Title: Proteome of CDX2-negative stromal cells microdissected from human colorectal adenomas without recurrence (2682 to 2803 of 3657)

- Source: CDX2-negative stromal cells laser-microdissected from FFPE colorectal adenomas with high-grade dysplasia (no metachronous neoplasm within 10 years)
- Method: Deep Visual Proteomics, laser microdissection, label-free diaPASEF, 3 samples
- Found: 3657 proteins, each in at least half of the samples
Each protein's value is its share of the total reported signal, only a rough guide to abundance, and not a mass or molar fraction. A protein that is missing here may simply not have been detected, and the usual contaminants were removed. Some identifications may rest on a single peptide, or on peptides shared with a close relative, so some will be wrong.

{"rank": 2682, "gene name": "HSP90AB4P", "protein name": "Putative heat shock protein HSP 90-beta 4", "abundance (ppm)": 42, "found in": "3/3"}
{"rank": 2683, "gene name": "CRNKL1", "protein name": "Crooked neck-like protein 1", "abundance (ppm)": 42, "found in": "3/3"}
{"rank": 2684, "gene name": "SNRNP40", "protein name": "U5 small nuclear ribonucleoprotein 40 kDa protein", "abundance (ppm)": 42, "found in": "3/3"}
{"rank": 2685, "gene name": "H6PD", "protein name": "GDH/6PGL endoplasmic bifunctional protein", "abundance (ppm)": 42, "found in": "3/3"}
{"rank": 2686, "gene name": "NUDT4", "protein name": "Diphosphoinositol polyphosphate phosphohydrolase 2", "abundance (ppm)": 42, "found in": "3/3"}
{"rank": 2687, "gene name": "ITGA3", "protein name": "Integrin alpha-3", "abundance (ppm)": 42, "found in": "3/3"}
{"rank": 2688, "gene name": "MCCC1", "protein name": "Methylcrotonoyl-CoA carboxylase subunit alpha, mitochondrial", "abundance (ppm)": 42, "found in": "3/3"}
{"rank": 2689, "gene name": "JPT2", "protein name": "Jupiter microtubule associated homolog 2", "abundance (ppm)": 42, "found in": "3/3"}
{"rank": 2690, "gene name": "PEA15", "protein name": "Astrocytic phosphoprotein PEA-15", "abundance (ppm)": 42, "found in": "3/3"}
{"rank": 2691, "gene name": "DDX19B", "protein name": "RNA helicase", "abundance (ppm)": 42, "found in": "3/3"}
{"rank": 2692, "gene name": "JMJD6", "protein name": "Bifunctional arginine demethylase and lysyl-hydroxylase JMJD6", "abundance (ppm)": 42, "found in": "3/3"}
{"rank": 2693, "gene name": "CAPN5", "protein name": "Calpain-5", "abundance (ppm)": 42, "found in": "3/3"}
{"rank": 2694, "gene name": "VAPA", "protein name": "Vesicle-associated membrane protein-associated protein A", "abundance (ppm)": 42, "found in": "3/3"}
{"rank": 2695, "gene name": "POGLUT3", "protein name": "Protein O-glucosyltransferase 3", "abundance (ppm)": 42, "found in": "3/3"}
{"rank": 2696, "gene name": "NELFA", "protein name": "Negative elongation factor complex member A", "abundance (ppm)": 42, "found in": "3/3"}
{"rank": 2697, "gene name": "NADK2", "protein name": "NAD kinase 2, mitochondrial", "abundance (ppm)": 41, "found in": "3/3"}
{"rank": 2698, "gene name": "AP1S2", "protein name": "AP-1 complex subunit sigma-2", "abundance (ppm)": 41, "found in": "3/3"}
{"rank": 2699, "gene name": "ARHGAP26", "protein name": "Rho GTPase-activating protein 26", "abundance (ppm)": 41, "found in": "3/3"}
{"rank": 2700, "gene name": "CAMK2D", "protein name": "Calcium/calmodulin-dependent protein kinase type II subunit delta", "abundance (ppm)": 41, "found in": "3/3"}
{"rank": 2701, "gene name": "TMEM214", "protein name": "Transmembrane protein 214", "abundance (ppm)": 41, "found in": "2/3"}
{"rank": 2702, "gene name": "KDSR", "protein name": "3-ketodihydrosphingosine reductase", "abundance (ppm)": 41, "found in": "3/3"}
{"rank": 2703, "gene name": "MX2", "protein name": "Interferon-induced GTP-binding protein Mx2", "abundance (ppm)": 41, "found in": "3/3"}
{"rank": 2704, "gene name": "RFC5", "protein name": "Replication factor C subunit 5", "abundance (ppm)": 41, "found in": "3/3"}
{"rank": 2705, "gene name": "JPT1", "protein name": "Jupiter microtubule associated homolog 1", "abundance (ppm)": 41, "found in": "3/3"}
{"rank": 2706, "gene name": "FN3KRP", "protein name": "Ketosamine-3-kinase", "abundance (ppm)": 41, "found in": "3/3"}
{"rank": 2707, "gene name": "VAMP3", "protein name": "Vesicle-associated membrane protein 3", "abundance (ppm)": 41, "found in": "3/3"}
{"rank": 2708, "gene name": "MON2", "protein name": "Protein MON2 homolog", "abundance (ppm)": 41, "found in": "3/3"}
{"rank": 2709, "gene name": "VWA8", "protein name": "von Willebrand factor A domain-containing protein 8", "abundance (ppm)": 41, "found in": "3/3"}
{"rank": 2710, "gene name": "PROS1", "protein name": "Vitamin K-dependent protein S", "abundance (ppm)": 41, "found in": "3/3"}
{"rank": 2711, "gene name": "SUPV3L1", "protein name": "ATP-dependent RNA helicase SUPV3L1, mitochondrial", "abundance (ppm)": 41, "found in": "3/3"}
{"rank": 2712, "gene name": "CSPG4", "protein name": "Chondroitin sulfate proteoglycan 4", "abundance (ppm)": 41, "found in": "3/3"}
{"rank": 2713, "gene name": "THUMPD1", "protein name": "THUMP domain-containing protein 1", "abundance (ppm)": 41, "found in": "3/3"}
{"rank": 2714, "gene name": "WDR70", "protein name": "WD repeat-containing protein 70", "abundance (ppm)": 41, "found in": "3/3"}
{"rank": 2715, "gene name": "DUOX2", "protein name": "Dual oxidase 2", "abundance (ppm)": 41, "found in": "3/3"}
{"rank": 2716, "gene name": "CLCN7", "protein name": "Chloride voltage-gated channel 7", "abundance (ppm)": 41, "found in": "3/3"}
{"rank": 2717, "gene name": "ALOX5", "protein name": "Polyunsaturated fatty acid 5-lipoxygenase", "abundance (ppm)": 41, "found in": "3/3"}
{"rank": 2718, "gene name": "PSME4", "protein name": "Proteasome activator complex subunit 4", "abundance (ppm)": 41, "found in": "3/3"}
{"rank": 2719, "gene name": "SMAD9", "protein name": "Mothers against decapentaplegic homolog 9", "abundance (ppm)": 41, "found in": "3/3"}
{"rank": 2720, "gene name": "NME2", "protein name": "Nucleoside diphosphate kinase B", "abundance (ppm)": 41, "found in": "3/3"}
{"rank": 2721, "gene name": "NCKAP1L", "protein name": "Nck-associated protein 1-like", "abundance (ppm)": 41, "found in": "3/3"}
{"rank": 2722, "gene name": "AP1M1", "protein name": "AP-1 complex subunit mu-1", "abundance (ppm)": 41, "found in": "3/3"}
{"rank": 2723, "gene name": "CIAPIN1", "protein name": "Anamorsin", "abundance (ppm)": 40, "found in": "3/3"}
{"rank": 2724, "gene name": "RAB13", "protein name": "Ras-related protein Rab-13", "abundance (ppm)": 40, "found in": "3/3"}
{"rank": 2725, "gene name": "BID", "protein name": "BH3-interacting domain death agonist", "abundance (ppm)": 40, "found in": "3/3"}
{"rank": 2726, "gene name": "RRM2", "protein name": "Ribonucleoside-diphosphate reductase subunit M2", "abundance (ppm)": 40, "found in": "3/3"}
{"rank": 2727, "gene name": "THYN1", "protein name": "Thymocyte nuclear protein 1", "abundance (ppm)": 40, "found in": "3/3"}
{"rank": 2728, "gene name": "BABAM2", "protein name": "BRISC and BRCA1-A complex member 2", "abundance (ppm)": 40, "found in": "3/3"}
{"rank": 2729, "gene name": "TNPO2", "protein name": "Transportin-2", "abundance (ppm)": 40, "found in": "3/3"}
{"rank": 2730, "gene name": "PKN2", "protein name": "Serine/threonine-protein kinase N2", "abundance (ppm)": 40, "found in": "3/3"}
{"rank": 2731, "gene name": "RTF1", "protein name": "RNA polymerase-associated protein RTF1 homolog", "abundance (ppm)": 40, "found in": "3/3"}
{"rank": 2732, "gene name": "PAPSS2", "protein name": "Bifunctional 3'-phosphoadenosine 5'-phosphosulfate synthase 2", "abundance (ppm)": 40, "found in": "3/3"}
{"rank": 2733, "gene name": "MRPL54", "protein name": "Large ribosomal subunit protein mL54", "abundance (ppm)": 40, "found in": "3/3"}
{"rank": 2734, "gene name": "FBXO22", "protein name": "F-box only protein 22", "abundance (ppm)": 40, "found in": "3/3"}
{"rank": 2735, "gene name": "C1QB", "protein name": "Complement C1q subcomponent subunit B", "abundance (ppm)": 40, "found in": "3/3"}
{"rank": 2736, "gene name": "EPCAM", "protein name": "Epithelial cell adhesion molecule", "abundance (ppm)": 40, "found in": "3/3"}
{"rank": 2737, "gene name": "C2CD4A", "protein name": "C2 calcium-dependent domain-containing protein 4A", "abundance (ppm)": 40, "found in": "3/3"}
{"rank": 2738, "gene name": "MISP", "protein name": "Mitotic interactor and substrate of PLK1", "abundance (ppm)": 40, "found in": "3/3"}
{"rank": 2739, "gene name": "PPIL3", "protein name": "Peptidyl-prolyl cis-trans isomerase-like 3", "abundance (ppm)": 40, "found in": "3/3"}
{"rank": 2740, "gene name": "ASPSCR1", "protein name": "Tether containing UBX domain for GLUT4", "abundance (ppm)": 40, "found in": "3/3"}
{"rank": 2741, "gene name": "GEMIN4", "protein name": "Gem nuclear organelle associated protein 4", "abundance (ppm)": 40, "found in": "3/3"}
{"rank": 2742, "gene name": "PRELP", "protein name": "Prolargin", "abundance (ppm)": 40, "found in": "2/3"}
{"rank": 2743, "gene name": "NFU1", "protein name": "NFU1 iron-sulfur cluster scaffold homolog, mitochondrial", "abundance (ppm)": 40, "found in": "2/3"}
{"rank": 2744, "gene name": "ARHGAP30", "protein name": "Rho GTPase-activating protein 30", "abundance (ppm)": 40, "found in": "3/3"}
{"rank": 2745, "gene name": "HK2", "protein name": "Hexokinase-2", "abundance (ppm)": 40, "found in": "3/3"}
{"rank": 2746, "gene name": "SCAMP3", "protein name": "Secretory carrier-associated membrane protein 3", "abundance (ppm)": 40, "found in": "3/3"}
{"rank": 2747, "gene name": "YBX3", "protein name": "Y-box-binding protein 3", "abundance (ppm)": 40, "found in": "3/3"}
{"rank": 2748, "gene name": "HAT1", "protein name": "Histone acetyltransferase type B catalytic subunit", "abundance (ppm)": 40, "found in": "3/3"}
{"rank": 2749, "gene name": "CZIB", "protein name": "CXXC motif containing zinc binding protein", "abundance (ppm)": 40, "found in": "3/3"}
{"rank": 2750, "gene name": "NAPEPLD", "protein name": "N-acyl-phosphatidylethanolamine-hydrolyzing phospholipase D", "abundance (ppm)": 40, "found in": "3/3"}
{"rank": 2751, "gene name": "WDFY1", "protein name": "WD repeat and FYVE domain-containing protein 1", "abundance (ppm)": 40, "found in": "3/3"}
{"rank": 2752, "gene name": "DNAJA3", "protein name": "DnaJ homolog subfamily A member 3, mitochondrial", "abundance (ppm)": 39, "found in": "3/3"}
{"rank": 2753, "gene name": "TMED8", "protein name": "Protein TMED8", "abundance (ppm)": 39, "found in": "3/3"}
{"rank": 2754, "gene name": "ALG5", "protein name": "Dolichyl-phosphate beta-glucosyltransferase", "abundance (ppm)": 39, "found in": "3/3"}
{"rank": 2755, "gene name": "RAB3GAP2", "protein name": "Rab3 GTPase-activating protein non-catalytic subunit", "abundance (ppm)": 39, "found in": "3/3"}
{"rank": 2756, "gene name": "C11orf98", "protein name": "Uncharacterized protein C11orf98", "abundance (ppm)": 39, "found in": "3/3"}
{"rank": 2757, "gene name": "TRIP10", "protein name": "Cdc42-interacting protein 4", "abundance (ppm)": 39, "found in": "3/3"}
{"rank": 2758, "gene name": "CFL2", "protein name": "Cofilin-2", "abundance (ppm)": 39, "found in": "2/3"}
{"rank": 2759, "gene name": "MTIF2", "protein name": "Translation initiation factor IF-2, mitochondrial", "abundance (ppm)": 39, "found in": "3/3"}
{"rank": 2760, "gene name": "EXOSC10", "protein name": "Exosome complex component 10", "abundance (ppm)": 39, "found in": "3/3"}
{"rank": 2761, "gene name": "PTPRE", "protein name": "Receptor-type tyrosine-protein phosphatase epsilon", "abundance (ppm)": 39, "found in": "3/3"}
{"rank": 2762, "gene name": "SMS", "protein name": "Spermine synthase", "abundance (ppm)": 39, "found in": "3/3"}
{"rank": 2763, "gene name": "PRPSAP1", "protein name": "Phosphoribosyl pyrophosphate synthase-associated protein 1", "abundance (ppm)": 39, "found in": "3/3"}
{"rank": 2764, "gene name": "CBX5", "protein name": "Chromobox protein homolog 5", "abundance (ppm)": 39, "found in": "2/3"}
{"rank": 2765, "gene name": "OTULIN", "protein name": "Ubiquitin thioesterase otulin", "abundance (ppm)": 39, "found in": "3/3"}
{"rank": 2766, "gene name": "CKAP5", "protein name": "Cytoskeleton-associated protein 5", "abundance (ppm)": 39, "found in": "3/3"}
{"rank": 2767, "gene name": "OPLAH", "protein name": "5-oxoprolinase", "abundance (ppm)": 39, "found in": "3/3"}
{"rank": 2768, "gene name": "PRKACB", "protein name": "cAMP-dependent protein kinase catalytic subunit beta", "abundance (ppm)": 39, "found in": "3/3"}
{"rank": 2769, "gene name": "GPN1", "protein name": "GPN-loop GTPase 1", "abundance (ppm)": 39, "found in": "3/3"}
{"rank": 2770, "gene name": "MAVS", "protein name": "Mitochondrial antiviral-signaling protein", "abundance (ppm)": 39, "found in": "3/3"}
{"rank": 2771, "gene name": "CYTH2", "protein name": "Cytohesin-2", "abundance (ppm)": 39, "found in": "2/3"}
{"rank": 2772, "gene name": "POLR2H", "protein name": "DNA-directed RNA polymerases I, II, and III subunit RPABC3", "abundance (ppm)": 39, "found in": "3/3"}
{"rank": 2773, "gene name": "WBP2", "protein name": "WW domain binding protein 2", "abundance (ppm)": 39, "found in": "2/3"}
{"rank": 2774, "gene name": "GSTM2", "protein name": "Glutathione S-transferase Mu 2", "abundance (ppm)": 39, "found in": "3/3"}
{"rank": 2775, "gene name": "GNAO1", "protein name": "Guanine nucleotide-binding protein G(o) subunit alpha", "abundance (ppm)": 39, "found in": "3/3"}
{"rank": 2776, "gene name": "ZFR", "protein name": "Zinc finger RNA-binding protein", "abundance (ppm)": 39, "found in": "3/3"}
{"rank": 2777, "gene name": "CREB1", "protein name": "Cyclic AMP-responsive element-binding protein 1", "abundance (ppm)": 39, "found in": "3/3"}
{"rank": 2778, "gene name": "SEH1L", "protein name": "Nucleoporin SEH1", "abundance (ppm)": 39, "found in": "3/3"}
{"rank": 2779, "gene name": "DCTD", "protein name": "Deoxycytidylate deaminase", "abundance (ppm)": 39, "found in": "3/3"}
{"rank": 2780, "gene name": "DNMT1", "protein name": "DNA (cytosine-5)-methyltransferase 1", "abundance (ppm)": 39, "found in": "3/3"}
{"rank": 2781, "gene name": "A0A0J9YYD9", "protein name": "Tudor domain-containing protein", "abundance (ppm)": 39, "found in": "2/3"}
{"rank": 2782, "gene name": "DOCK10", "protein name": "Dedicator of cytokinesis protein 10", "abundance (ppm)": 39, "found in": "3/3"}
{"rank": 2783, "gene name": "RPAP3", "protein name": "RNA polymerase II-associated protein 3", "abundance (ppm)": 39, "found in": "3/3"}
{"rank": 2784, "gene name": "VTI1B", "protein name": "Vesicle transport through interaction with t-SNAREs homolog 1B", "abundance (ppm)": 39, "found in": "3/3"}
{"rank": 2785, "gene name": "A0A096LPI6", "protein name": "", "abundance (ppm)": 39, "found in": "3/3"}
{"rank": 2786, "gene name": "CAMK2A", "protein name": "Calcium/calmodulin-dependent protein kinase type II subunit alpha", "abundance (ppm)": 38, "found in": "3/3"}
{"rank": 2787, "gene name": "LYSMD2", "protein name": "LysM and putative peptidoglycan-binding domain-containing protein 2", "abundance (ppm)": 38, "found in": "2/3"}
{"rank": 2788, "gene name": "AFG2A", "protein name": "ATPase family gene 2 protein homolog A", "abundance (ppm)": 38, "found in": "3/3"}
{"rank": 2789, "gene name": "RPS17", "protein name": "Small ribosomal subunit protein eS17", "abundance (ppm)": 38, "found in": "3/3"}
{"rank": 2790, "gene name": "TBCE", "protein name": "Tubulin-specific chaperone E", "abundance (ppm)": 38, "found in": "3/3"}
{"rank": 2791, "gene name": "SUCLG1", "protein name": "Succinate--CoA ligase [ADP/GDP-forming] subunit alpha, mitochondrial", "abundance (ppm)": 38, "found in": "3/3"}
{"rank": 2792, "gene name": "STX4", "protein name": "Syntaxin-4", "abundance (ppm)": 38, "found in": "3/3"}
{"rank": 2793, "gene name": "THOC6", "protein name": "THO complex subunit 6", "abundance (ppm)": 38, "found in": "3/3"}
{"rank": 2794, "gene name": "NDUFB9", "protein name": "NADH dehydrogenase [ubiquinone] 1 beta subcomplex subunit 9", "abundance (ppm)": 38, "found in": "3/3"}
{"rank": 2795, "gene name": "TCOF1", "protein name": "Treacle protein", "abundance (ppm)": 38, "found in": "3/3"}
{"rank": 2796, "gene name": "DYNC1LI2", "protein name": "Cytoplasmic dynein 1 light intermediate chain 2", "abundance (ppm)": 38, "found in": "3/3"}
{"rank": 2797, "gene name": "SPTA1", "protein name": "Spectrin alpha chain, erythrocytic 1", "abundance (ppm)": 38, "found in": "2/3"}
{"rank": 2798, "gene name": "EPHB3", "protein name": "Ephrin type-B receptor 3", "abundance (ppm)": 38, "found in": "3/3"}
{"rank": 2799, "gene name": "RFC4", "protein name": "Replication factor C subunit 4", "abundance (ppm)": 38, "found in": "3/3"}
{"rank": 2800, "gene name": "ARFGAP3", "protein name": "ADP-ribosylation factor GTPase-activating protein 3", "abundance (ppm)": 38, "found in": "3/3"}
{"rank": 2801, "gene name": "PNPT1", "protein name": "Polyribonucleotide nucleotidyltransferase 1, mitochondrial", "abundance (ppm)": 38, "found in": "3/3"}
{"rank": 2802, "gene name": "RAB4A", "protein name": "Ras-related protein Rab-4A", "abundance (ppm)": 38, "found in": "3/3"}
{"rank": 2803, "gene name": "ATP5MK", "protein name": "ATP synthase F(0) complex subunit k, mitochondrial", "abundance (ppm)": 38, "found in": "3/3"}